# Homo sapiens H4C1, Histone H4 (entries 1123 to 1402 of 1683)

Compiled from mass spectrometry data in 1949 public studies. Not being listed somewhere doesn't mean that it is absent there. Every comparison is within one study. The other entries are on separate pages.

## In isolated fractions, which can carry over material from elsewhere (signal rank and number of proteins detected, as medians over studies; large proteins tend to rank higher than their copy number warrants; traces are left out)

• SK-MEL-147 cells, extracellular vesicles — #16 of 500 (1 study)
• SW480 cells, culture medium — #44 of 3700 (2 studies, 19 to 70)
• U2OS cells, microtubule-enriched residue — #40 of 2800 (1 study)
• Huh7 cells, nucleus — #50 of 4200 (1 study)
• HL-60 cells, culture medium — #8 of 110 (1 study)
• HAP1 cells, nucleus — #38 of 2400 (1 study)
• cardiac progenitor cells, extracellular vesicles — #24 of 960 (2 studies, 6 to 42)
• iPSC-derived astrocytes, extracellular vesicles — #47 of 3600 (1 study)
• HCT116 cells, membranes — #44 of 3100 (2 studies, 33 to 54)
• KM12L4a cells, culture medium — #42 of 2700 (1 study)
• amniotic fluid, extracellular vesicles — #49 of 3400 (3 studies, 18 to 120)
• cingulate gyrus, sarkosyl-insoluble fraction — #28 of 1100 (1 study)
• primary hepatocytes, culture medium — #25 of 870 (1 study)
• substantia nigra, neuromelanin granules — #36 of 1800 (1 study)
• saliva, extracellular vesicles — #22 of 660 (3 studies, 20 to 51)
• KOPN-8 cells, cell surface — #40 of 2100 (1 study)
• HCT116 cells, nucleoli — #27 of 970 (1 study)
• subventricular zone, extracellular matrix — #23 of 700 (1 study)
• HUVEC, extracellular vesicles (Homo sapiens with Zika virus) — #23 of 660 (1 study)
• trophectoderm stem cells, cell surface — #29 of 1000 (1 study)
• iPSC-derived motor neurons, synaptosomes — #53 of 3300 (1 study)
• ARH-77 cells, cell surface — #46 of 2500 (1 study)
• dermis, guanidine-extractable matrix — #11 of 140 (1 study)
• adipocytes, extracellular vesicles — #29 of 920 (1 study)
• HEp3 xenograft tumor, extracellular matrix (Homo sapiens with Mus musculus) — #13 of 180 (1 study)
• induced pluripotent stem cells, culture medium — #38 of 1600 (1 study)
• L363 cells, cell surface — #53 of 3000 (1 study)
• K562 cells, mitochondria — #57 of 3100 (1 study)
• THP-1 cells, culture medium — #47 of 2000 (1 study)
• stomach, ultrafiltrate below 10 kDa — #45 of 1700 (1 study)
• virions (Human betaherpesvirus 5 with Homo sapiens) — #48 of 1800 (1 study)
• JEG-3 cells, extracellular vesicles — #46 of 1600 (1 study)
• TOM-1 cells, cell surface — #55 of 2300 (1 study)
• EBV B lymphoblastoid cells, cell surface — #60 of 2700 (1 study)
• brain microvascular endothelial cells, extracellular vesicles — #45 of 1500 (2 studies, 2 to 88)
• REH cells, nucleus — #43 of 1400 (1 study)
• cerebellum, extracellular matrix — #23 of 390 (1 study)
• cerebral cortex, sarkosyl-insoluble fraction — #50 of 1800 (1 study)
• KE-37 cells, centrosomes — #64 of 3000 (1 study)
• fibroblasts, organelles — #96 of 6700 (1 study)
• K562 cells, lysosomes — #72 of 3700 (1 study)
• induced pluripotent stem cells, mitochondria-enriched membranes — #69 of 3300 (1 study)
• aortic valve, core matrisome extract — #33 of 740 (1 study)
• RT4 cells, amyloid fraction — #44 of 1300 (1 study)
• MOLM-13 cells, mitochondria — #56 of 2100 (1 study)
• brain tumor, extracellular matrix — #23 of 340 (1 study)
• umbilical cord mesenchymal stem cells, extracellular vesicles — #14 of 120 (1 study)
• MCF7 cells, cytosol — #36 of 810 (1 study)
• HEK293T cells, culture medium — #50 of 1600 (1 study)
• HIPEC cells, extracellular vesicles (Homo sapiens with Human betaherpesvirus 5) — #61 of 2300 (1 study)
• pancreatic cancer stem cells, culture medium — #48 of 1400 (1 study)
• HUVEC, extracellular matrix deposit — #54 of 1700 (1 study)
• T24 cells, extracellular matrix — #39 of 880 (1 study)
• HEK293 cells, culture medium — #58 of 1900 (2 studies, 19 to 97)
• placenta, extracellular matrix — #44 of 1100 (1 study)
• DOK cells, migrasomes — #64 of 2300 (1 study)
• dermal fibroblasts, microfibrils — #22 of 270 (1 study)
• MDA-MB-468 cells, culture medium — #68 of 2400 (1 study)
• Jurkat cells, extracellular vesicles — #77 of 3100 (2 studies, 1 to 150)
• RPE-1 cells, culture medium — #16 of 130 (1 study)
• PANC-1 cells, extracellular vesicles — #72 of 2500 (1 study)
• cerebral organoids, culture medium — #13 of 79 (1 study)
• HIPEC cells, extracellular vesicles — #71 of 2200 (1 study)
• retina, lysis buffer extract — #100 of 4400 (1 study)
• K562 cells, NP-40-soluble fraction — #110 of 5400 (1 study)
• wound fluid, peptides below 30 kDa — #16 of 110 (1 study)
• trophectoderm stem cells, extracellular vesicles — #73 of 2300 (1 study)
• umbilical vein endothelial cells, culture medium — #17 of 120 (1 study)
• lung fibroblasts, extracellular matrix — #45 of 850 (1 study)
• HCT116 cells, culture medium — #77 of 2400 (2 studies, 39 to 120)
• omentum, extracellular matrix — #43 of 730 (1 study)
• fimbria, extracellular matrix-enriched fraction — #17 of 110 (1 study)
• HEK293T cells, virus-like particles — #16 of 93 (1 study)
• BxPC-3 cells, culture medium — #84 of 2600 (1 study)
• hippocampus, extracellular matrix — #38 of 500 (1 study)
• medulloblastoma cell lines, extracellular vesicles — #23 of 180 (1 study)
• MRC-5 cells, extracellular vesicles — #50 of 860 (2 studies, 8 to 92)
• HCT116 cells, mitochondria — #54 of 1000 (1 study)
• IMR-90 cells, lysosomes — #62 of 1300 (1 study)
• MT-2 cells, culture medium (Homo sapiens with human T-lymphotropic virus 1) — #50 of 830 (1 study)
• frontal cortex, extracellular matrix — #53 of 900 (1 study)
• stomach, ultrafiltrate fraction (<10 kDa) — #36 of 410 (1 study)
• lung scaffold, decellularized extracellular matrix — #39 of 480 (1 study)
• ascites, extracellular vesicles — #72 of 1600 (2 studies, 16 to 130)
• HEK293T cells, polyG inclusions — #41 of 520 (1 study)
• liver, RIPA-soluble fraction — #86 of 2200 (1 study)
• neutrophils, neutrophil extracellular traps — #36 of 400 (2 studies, 14 to 59)
• T-47D cells, extracellular vesicles — #50 of 690 (1 study)
• Caco-2 cells, membranes — #98 of 2600 (1 study)
• fallopian tube, extracellular matrix-enriched fraction — #22 of 120 (1 study)
• Expi293F cells, extracellular vesicles — #110 of 2900 (1 study)
• neuroblastoma tumoroids, culture medium — #70 of 1200 (1 study)
• pancreatic cancer cells, culture medium — #73 of 1300 (1 study)
• JEG-3 cells, extracellular vesicles (Homo sapiens with Zika virus) — #83 of 1600 (1 study)
• SiHa cells, cytoplasm — #96 of 2200 (1 study)
• breast fibroblasts, extracellular vesicles — #72 of 1100 (1 study)
• A431 cells, culture medium — #72 of 1100 (1 study)
• fibroblasts, organelles (Homo sapiens with Murine respirovirus) — #180 of 6700 (1 study)
• prefrontal cortex, extracellular matrix — #41 of 350 (1 study)
• HT-29 cells, culture medium — #100 of 2200 (1 study)
• HEK293F cells, cytoplasm — #170 of 5700 (1 study)
• iPSC-derived cortical neurons, insoluble fraction — #130 of 3200 (1 study)
• retina, RIPA buffer extract — #150 of 4600 (1 study)
• SW480 cells, extracellular vesicles — #94 of 1600 (2 studies, 91 to 96)
• LN-18 cells, culture medium — #53 of 510 (1 study)
• neutrophils, cytosol — #74 of 980 (2 studies, 44 to 100)
• endometrial tumor, extracellular vesicles — #71 of 900 (1 study)
• anterior tibialis tendon, interfascicular matrix — #25 of 110 (1 study)
• osteochondral explant culture medium, culture medium — #51 of 450 (1 study)
• HEK293 cells, nucleoplasm — #150 of 3700 (2 studies, 58 to 240)
• CD14+ monocytes, cell surface — #55 of 500 (1 study)
• podocytes, integrin adhesion complexes — #41 of 280 (1 study)
• aorta, whole extract — #88 of 1200 (1 study)
• bone marrow, extracellular vesicles — #79 of 950 (1 study)
• intestinal organoids, culture medium — #25 of 92 (1 study)
• LS1034 cells, culture medium — #200 of 5700 (1 study)
• parietal cortex, extracellular matrix — #64 of 590 (1 study)
• HaCaT cells, culture medium — #92 of 1200 (2 studies, 1 to 180)
• lung adenocarcinoma cell lines, membranes — #120 of 2200 (1 study)
• LoVo cells, culture medium — #120 of 2100 (1 study)
• aorta, anion exchange late peak — #92 of 1200 (1 study)
• DiFi cells, extracellular nanoparticles — #98 of 1300 (1 study)
• U937-derived macrophages, culture medium — #37 of 180 (1 study)
• HD-MB03 cells, nucleus — #130 of 2200 (1 study)
• BEAS-2B cells, nucleus — #170 of 3600 (1 study)
• brain white matter, myelin — #190 of 4600 (1 study)
• MHCC97L cells, culture medium — #93 of 1100 (1 study)
• primary NK cells, extracellular vesicles — #120 of 1700 (1 study)
• aorta, heparin cation exchange peak — #130 of 1900 (1 study)
• Huh7 cells, polysomes (Homo sapiens with Poliovirus) — #93 of 990 (1 study)
• lung cancer cell lines, culture medium — #190 of 4100 (1 study)
• Huh7 cells, polysomes — #94 of 990 (1 study)
• MCF10A cells, extracellular vesicles — #96 of 1000 (3 studies, 2 to 270)
• adipose-derived mesenchymal stromal cells, culture medium — #89 of 880 (3 studies, 25 to 120)
• Huh7 cells, polysomes (Homo sapiens with Zika virus) — #93 of 960 (1 study)
• angular gyrus, Sarkosyl-soluble fraction — #200 of 4000 (1 study)
• breast, extracellular matrix — #73 of 540 (1 study)
• aorta, anion exchange early peak — #110 of 1200 (1 study)
• Huh7 cells, polysomes (Homo sapiens with Dengue virus) — #99 of 880 (1 study)
• U-87 MG cells, extracellular vesicles — #49 of 210 (1 study)
• hippocampus, RIPA buffer extract — #220 of 4200 (1 study)
• seminal plasma, extracellular vesicles — #91 of 720 (1 study)
• bronchial epithelial cells, apical secretome — #77 of 500 (1 study)
• skin, cellular extract — #130 of 1500 (1 study)
• U937 cells, culture medium — #160 of 2100 (1 study)
• prefrontal cortex, small extracellular vesicles — #80 of 510 (1 study)
• vascular smooth muscle cells, extracellular vesicles — #97 of 740 (1 study)
• keratinocytes, culture medium — #140 of 1400 (2 studies, 100 to 170)
• HEK293T cells, mitochondria — #200 of 2800 (1 study)
• iPSC-derived cardiomyocytes, culture medium — #140 of 1500 (1 study)
• CD138+ myeloma plasma cells, cell surface — #84 of 510 (1 study)
• frontal cortex, sarkosyl-insoluble fraction — #140 of 1400 (2 studies, 83 to 200)
• HCC4006 cells, culture medium — #110 of 850 (1 study)
• YTS-1 cells, extracellular vesicles — #76 of 410 (1 study)
• carotid atherosclerotic plaque, extracellular vesicles — #120 of 980 (2 studies, 110 to 130)
• dermis, salt-extractable matrix — #97 of 640 (1 study)
• Jurkat cells, nucleus — #170 of 1900 (1 study)
• CD4+ T cells, cell surface — #79 of 420 (1 study)
• KU812 cells, RNA-binding proteome — #150 of 1400 (1 study)
• adipocytes, mitochondria — #180 of 2000 (1 study)
• HPDE H6c7 cells, culture medium — #94 of 510 (1 study)
• pancreatic ductal adenocarcinoma cells, secretome — #240 of 3100 (1 study)
• colorectal cancer cell lines, culture medium — #270 of 4100 (1 study)
• UM-UC-3 cells, extracellular matrix — #110 of 650 (1 study)
• HEK293T cells, REEP5-positive ER membrane vesicles — #260 of 3700 (1 study)
• HEK293T cells, microsomes — #340 of 6400 (1 study)
• dermal fibroblasts, culture medium — #170 of 1500 (2 studies, 110 to 220)
• urine, extracellular vesicles — #160 of 1300 (6 studies, 28 to 840)
• pancreatic cancer cell lines, culture medium — #280 of 4100 (1 study)
• cancer-associated fibroblasts, culture medium — #280 of 4100 (1 study)
• aortic valve, extracellular vesicles — #130 of 900 (1 study)
• skin, soluble ECM extract — #120 of 700 (1 study)
• blood plasma, extracellular vesicles (Homo sapiens with Leishmania infantum) — #81 of 300 (1 study)
• RKO cells, culture medium — #220 of 2200 (1 study)
• PC-3 cells, extracellular vesicles — #150 of 1000 (3 studies, 21 to 180)
• mammary epithelial cells, ribosomes — #140 of 880 (1 study)
• lens, urea-insoluble fraction — #96 of 400 (1 study)
• Ewing sarcoma xenograft tumors, plasma membrane (Homo sapiens with Mus musculus) — #210 of 1800 (1 study)
• atherosclerotic plaque, culture medium — #100 of 470 (1 study)
• angular gyrus, sarkosyl-insoluble fraction — #420 of 7500 (1 study)
• endothelial cells, soluble fraction — #110 of 530 (1 study)
• T98G cells, culture medium — #100 of 450 (1 study)
• Capan-2 cells, culture medium — #120 of 560 (1 study)
• U2OS cells, mitochondria — #240 of 2100 (1 study)
• MDA-MB-231 cells, culture medium — #250 of 2300 (4 studies, 24 to 650)
• spinal cord, synaptoneurosomes — #390 of 5500 (1 study)
• frontal cortex, aggregate-depleted supernatant — #210 of 1500 (1 study)
• U2OS cells, mitochondria-enriched membranes — #330 of 3900 (1 study)
• Huh7 cells, culture medium — #200 of 1400 (1 study)
• MIHA cells, extracellular vesicles — #230 of 1800 (1 study)
• dental pulp stem cells, culture medium — #260 of 2300 (1 study)
• liver, RIPA-insoluble fraction — #210 of 1600 (1 study)
• appendix, lysosome-enriched fraction — #250 of 2100 (1 study)
• PANC-1 cells, culture medium — #250 of 2000 (2 studies, 180 to 310)
• Expi293F cells, ribosomes — #110 of 410 (1 study)
• amniotic epithelial cells, culture medium — #170 of 890 (1 study)
• U2OS cells, mitochondrial membranes — #330 of 3600 (1 study)
• amniotic mesenchymal stem cells, culture medium — #170 of 970 (1 study)
• MIA PaCa-2 cells, culture medium — #280 of 2600 (2 studies, 170 to 400)
• bronchoalveolar lavage fluid, depleted of abundant proteins — #230 of 1700 (1 study)
• C-33 A cells, cytoplasm — #270 of 2300 (1 study)
• skeletal muscle, mitochondria-enriched fraction — #190 of 1100 (1 study)
• blood plasma, extracellular vesicles — #160 of 830 (5 studies, 52 to 270)
• HUVEC, culture medium — #320 of 3100 (1 study)
• MHCCLM3 cells, extracellular vesicles — #220 of 1500 (1 study)
• blood, depleted of abundant proteins — #190 of 1100 (1 study)
• B cells, cell surface — #110 of 380 (1 study)
• articular cartilage explants, culture medium — #120 of 460 (1 study)
• HEK293T cells, FUS droplets — #280 of 2400 (1 study)
• T128 cells, cell surface — #300 of 2800 (1 study)
• HEK293F cells, sucrose cushion pellet — #260 of 2000 (1 study)
• gastric mucus, mucus — #180 of 970 (1 study)
• umbilical vein endothelial cells, mitochondria (Homo sapiens with Acinetobacter baumannii) — #300 of 2600 (1 study)
• brain, sarkosyl-insoluble fraction — #300 of 2500 (1 study)
• H522 cells, culture medium — #210 of 1300 (1 study)
• Kelly cells, culture medium — #160 of 690 (1 study)
• leukocyte- and platelet-rich fibrin, culture medium — #180 of 900 (1 study)
• MIA PaCa-2 cells, soluble fraction — #280 of 2000 (1 study)
• LN-308 cells, culture medium — #210 of 1100 (1 study)
• iPSC-derived astrocytes, culture medium — #360 of 3100 (1 study)
• hippocampus, extracellular vesicles — #190 of 870 (1 study)
• 1411H cells, culture medium — #210 of 990 (1 study)
• fibroblasts, culture medium — #230 of 1200 (2 studies, 150 to 310)
• MHCC97L cells, extracellular vesicles — #260 of 1500 (1 study)
• HepaRG cells, culture medium — #180 of 640 (1 study)
• BEAS-2B cells, cytoplasm — #440 of 3800 (1 study)
• HNSCC cell lines, culture medium — #390 of 3000 (1 study)
• HEK293T cells, mitoribosomes — #170 of 580 (1 study)
• glioblastoma cells, culture medium — #350 of 2400 (1 study)
• HPDE cells, culture medium — #320 of 2000 (1 study)
• blood plasma, depleted of abundant proteins — #290 of 1500 (4 studies, 170 to 450)
• OE21 cells, culture medium — #260 of 1200 (1 study)
• skin, amyloid fibril extract — #330 of 1900 (1 study)
• AsPC-1 cells, culture medium — #280 of 1300 (1 study)
• prefrontal cortex, extracellular vesicles — #230 of 820 (1 study)
• HEK293 cells, polysome fractions 11-20 — #380 of 2300 (1 study)
• cerebrospinal fluid, bead-enriched fraction — #300 of 1500 (1 study)
• HEK293 cells, cytosol — #470 of 3500 (1 study)
• NB-19 cells, culture medium — #220 of 750 (1 study)
• cerebrospinal fluid, extracellular vesicles — #290 of 1300 (1 study)
• H3255 cells, culture medium — #240 of 840 (1 study)
• mesenchymal stem cells, culture medium — #260 of 950 (1 study)
• liver, microsomes — #520 of 3800 (1 study)
• IMR-90 cells, soluble fraction — #720 of 7100 (1 study)
• white matter, extracellular vesicles — #510 of 3500 (1 study)
• monocyte-derived macrophages, culture medium — #270 of 930 (1 study)
• K562 cells, lysosomal insoluble fraction — #530 of 3600 (1 study)
• keratinocytes, integrin adhesion complexes — #340 of 1500 (1 study)
• mesenchymal stromal cells, extracellular vesicles — #420 of 2200 (1 study)
• hippocampus, lysis buffer extract — #640 of 4300 (1 study)
• HBEC34-KT cells, culture medium — #740 of 5000 (1 study)
• retinal pigment epithelium, mitochondria-enriched fraction — #690 of 4100 (1 study)
• adipocytes, culture medium — #440 of 1600 (1 study)
• brain, extracellular vesicles — #550 of 2400 (2 studies, 390 to 700)
• SHEP21N cells, membranes — #670 of 3200 (1 study)
• ARPE-19 cells, early endosomes — #610 of 2600 (1 study)
• stem cells from human exfoliated deciduous teeth, culture medium — #560 of 2100 (1 study)
• myotubes, culture medium — #660 of 2500 (1 study)
• HEK293 cells, polysome fractions 9-10 — #720 of 2900 (1 study)
• Huh7 cells, cytoplasm — #1000 of 5700 (1 study)
• pancreatic stellate cells, culture medium — #630 of 2100 (1 study)
• HEK293 cells, soluble fraction — #960 of 4300 (1 study)
• cerebral cortex, synaptoneurosomes — #1200 of 5400 (1 study)

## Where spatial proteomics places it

• chromatin — U2OS cells, THP-1 cells, CFBE41o- cells, A549 cells
• nucleus — U2OS cells, HEK293 cells, SGBS adipocytes, SGBS preadipocytes, iNeurons

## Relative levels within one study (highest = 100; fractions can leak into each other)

• ABC-1 cells 100, RERF-LC-KJ cells 29, PC-3 cells 9
• hCMEC/D3 cells crude membranes 100, HBMEC/ciB cells crude membranes 95, hCMEC/D3 cells plasma membrane 74, HBMEC/ciB cells plasma membrane 45
• Kupffer cells 100, hepatocytes 42, liver sinusoidal endothelial cells 29, hepatic stellate cells 19
• RKO cells 100, induced pluripotent stem cells 57, HT-29 cells 54
• embryoid bodies 100, embryonic stem cells 76, foreskin fibroblasts 42
• embryoid bodies 100, embryonic stem cells 87, foreskin fibroblasts 47
• SEM cells cell surface 100, RS4;11 cells cell surface 85, REH cells cell surface 64, SUP-B15 cells cell surface 36, down to KOPN-8 cells cell surface 12
• ML-2 cells 100, SD-1 cells 94, RS4;11 cells 89, ME-1 cells 76, down to SIG-M5 cells 41
• RPMI-7951 cells 100, SH-4 cells 86, A375 cells 56, G-361 cells 39, down to SK-MEL-3 cells 28
• KYSE-270 cells 100, COR-L24 cells 77, SU.86.86 cells 66, TT cells 46
• medial ganglionic eminence 100, lateral ganglionic eminence 93, cerebral cortex 60, dorsal subventricular zone 48, down to spinal cord 11
• PNT2 cells membranes 100, SK-BR-3 cells membranes 48, Caco-2 cells membranes 31
• MKN cells 100, NUGC cells 65, HFE cells 26
• induced pluripotent stem cells 100, iPSC-derived endothelial cells 17, HUVEC 15
• fractions of trophectoderm stem cells: whole 100, nanovesicles 77, extracellular vesicles 32